## TGGT1_261000 – MutS domain V domain-containing protein in Toxoplasma gondii

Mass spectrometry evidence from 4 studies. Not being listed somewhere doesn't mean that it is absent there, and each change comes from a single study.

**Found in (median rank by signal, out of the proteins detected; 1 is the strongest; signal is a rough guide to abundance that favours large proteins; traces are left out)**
tachyzoites; no. 1100 of 4800 (2 studies, 1100 to 1200)
cultured cells; no. 1400 of 2600 (1 study)

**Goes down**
Toxoplasma gondii GT1 tachyzoites purified from infected human foreskin fibroblast cultures | iron depletion (deferoxamine) vs control | 2-fold (n=3)
Toxoplasma gondii tachyzoites (RH dKU80 background) complemented with TgPRO, grown in human fibroblasts and isolated | 1% oxygen vs 21% oxygen, in parasites with wild-type TgPRO | 1.8-fold (n=3)
Toxoplasma gondii tachyzoites (RH dKU80 background) complemented with TgPRO, grown in human fibroblasts and isolated | 1% oxygen vs 21% oxygen, in parasites with RNA-binding-deficient TgPRO mutant | 1.6-fold (n=3)